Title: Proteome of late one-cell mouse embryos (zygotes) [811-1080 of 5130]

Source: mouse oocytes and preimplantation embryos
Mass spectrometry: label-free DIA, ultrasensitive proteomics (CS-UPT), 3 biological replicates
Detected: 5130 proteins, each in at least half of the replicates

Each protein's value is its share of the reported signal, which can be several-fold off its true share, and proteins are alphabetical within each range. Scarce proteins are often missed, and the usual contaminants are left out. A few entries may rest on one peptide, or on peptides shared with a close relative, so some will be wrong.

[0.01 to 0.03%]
Abcf1
Abcf3
Abhd16a
Acad10
Acox2
Actr1a
Adh5
Adpgk
Ankrd17
Anxa5
Ap2b1
Apoe
Apool
Arhgap1
Arih1
Arl8b
Arpc1b
Atp5me
Atp5pd
Bin2
Bmp15
Bri3
Bsg
Cacfd1
Camk2d
Cc2d1b
Ccdc50
Cd2ap
Cdc34
Cdc37
Cep76
Cers6
Chek1
Chmp1b1
Cip2a
Ckap5
Clic4
Cltb
Clybl
Cmpk2
Cnot1
Cnot3
Cnot6l
Coasy
Cops3
Copz1
Coro1b
Cox6a1
Cox6b1
Crk
Ctbp2
Ctnna1
Ctnnd1
Cttn
Cul2
Cyb5b
Dcaf11
Dctn2
Dcun1d1
Ddx5
Dhfr
Dlgap4
Dnm2
Dop1b
Dtx2
Dync1li1
Eci1
Eef2k
Eftud2
Eif2b1
Eif2b4
Eif2s3x
Eif3i
Eif4a3
Eif4b
Eif4e
Eif4g2
Esd
Esrp2
Esyt1
Etf1
Exoc1
Exoc5
Fam3c
Fhip1a
Fkbp3
Fkbp5
Fmnl3
Fxr2
Gfm1
Glo1
Gnpda2
Golga2
Golga5
Gpx1
Gsr
H1-3
Hdac6
Hmgb1
Hmgb2
Hnrnpa3
Hnrnpf
Hnrnph1
Hnrnpu
Hnrnpul2
Hscb
Hsd17b8
Iqgap1
Ist1
Ivd
Khdc1b
Kif11
Kif1a
Kif3a
Kpna3
Ktn1
Lactb
Lamtor1
Lars1
Lbr
Lrpap1
Lrrc40
Lrrc8e
Lsm14a
Lsm6
Lypla2
Map2k1
Mark2
Mcm2
Mcm3
Mcm4
Mdm4
Meak7
Metap2
Mocs3
Mprip
Mtap
Mtarc2
Mtch1
Mtmr9
Mtx1
Myo18a
Naa11
Naa30
Nadk2
Nans
Napa
Nars1
Nbr1
Nckap1
Ncln
Ncstn
Ndufa13
Ndufv1
Nipsnap1
Nlrp9a
Npm1
Nras
Nt5c2
Nup214
Nup98
Ogt
Oog1
Oosp1
Opa1
Osbp
Oxct1
Oxsr1
Pafah1b2
Parl
Pdhx
Pex13
Pex14
Pfkl
Pgd
Pgm2l1
Phgdh
Pisd
Plat
Plin3
Pls3
Pnpo
Por
Ppox
Ppp1ca
Prkaa1
Psma2
Psmb1
Psmb2
Psmb5
Psmd1
Psmd10
Psmd2
Psmd3
Psmd6
Psmg1
Ptgr1
Ptpn18
Pttg1
Rab5a
Rab8a
Rabggta
Rad23b
Rala
Rnf220
Rpa1
Rpl10l
Rpl13a
Rpl26
Rplp0
Rps10
Rps13
Rps2
Rps26
Rrm2
Sarnp
Sbds
Scp2
Sec61b
Senp8
Septin7
Sh3kbp1
Shmt2
Slc12a7
Slc25a4
Sms
Snx9
Sod2
Spast
Spcs2
Ssb
Ssrp1
Stard13
Stat3
Stt3b
Sub1
Sumo1
Supt6h
Sypl1
Tacc2
Tamm41
Tbc1d1
Tcea3
Tcl1a
Tigar
Tln2
Tmem256
Tmem258
Tpp2
Trip12
Trmt112
Tspan3
Ttc9c
Tuba4a
Tusc3
Ube2h
Ubl4a
Ubxn4
Uggt1
Upp1
Vcl
Vma21
Vps35
Wdr13
Wdr5
Wnk1
Xpo7
Xrcc5
Ybx1
Ythdf3